== Protein YrdA (yrdA) in Escherichia coli [P0A9W9] ==

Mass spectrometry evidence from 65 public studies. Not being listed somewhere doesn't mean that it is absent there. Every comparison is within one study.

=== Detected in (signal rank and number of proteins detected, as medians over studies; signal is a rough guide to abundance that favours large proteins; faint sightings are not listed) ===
biofilm: rank 460 of 2400 (1 study)
cultured cells (Escherichia coli with Piromyces finnis): rank 380 of 1600 (1 study)
cultured cells (Escherichia coli with Escherichia phage hildybeyeler): rank 860 of 2400 (1 study)
cultured cells: rank 740 of 1700 (57 studies, middle half 580 to 930)
adhered cells: rank 610 of 1000 (1 study)
cultured cells (Escherichia coli with Escherichia virus T7): rank 1200 of 2700 (1 study)

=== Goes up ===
dnaKJ deletion vs wild type — Escherichia coli MG1655 cells grown in LB — 2.1-fold (n=2)
dnaKJ and lon deletion vs wild type — Escherichia coli MG1655 cells grown in LB — 3.8-fold (n=2)
nitroxoline-resistant mutant M1 vs wild type — Escherichia coli ATCC 25922 grown to early stationary phase in Mueller-Hinton broth — 2-fold (n=4)
tusA deletion vs wild type — Escherichia coli BW25113 cells grown anaerobically in LB with nitrate — 2.1-fold (n=3)
mnmA deletion vs wild type — Escherichia coli BW25113 cells grown anaerobically in LB with nitrate — 2-fold (n=3)
EPEC-1 TirAA infection (2 h) vs uninfected — human SNU-C5 colorectal cancer cells — 12-fold (n=2)

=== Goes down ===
periplasmic hGH production (DsbA signal peptide) vs empty vector — Escherichia coli W3110 Δrha cells carrying a rhamnose-inducible expression vector, grown in LB — 3.1-fold (n=3)
aerobic vs anaerobic growth, wild type — uropathogenic Escherichia coli CFT073 cells grown in MOPS glucose minimal medium — 1.5-fold (n=3)
2,2'-dipyridyl (iron chelation) vs no chelator, in tusA deletion — Escherichia coli BW25113 cells grown anaerobically in LB with nitrate — 3.1-fold (n=3)
evolved K4Me2 vs K4e parental strain, during mevalonate production — engineered formatotrophic Escherichia coli K4 strains carrying the mevalonate pathway plasmid — 1.6-fold (n=4)
Resc4 expression vs natural metC expression — soluble fraction of E. coli delta metC cells grown in minimal medium to stationary phase — 1.6-fold (n=3)

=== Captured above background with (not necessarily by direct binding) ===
DXPS-ABP 1 adduct pull-down vs biotin control — pull-downs from Escherichia coli MG1655 lysate with immobilized DXPS-ABP 1 adducts — 2.8-fold (n=3, technical repeats)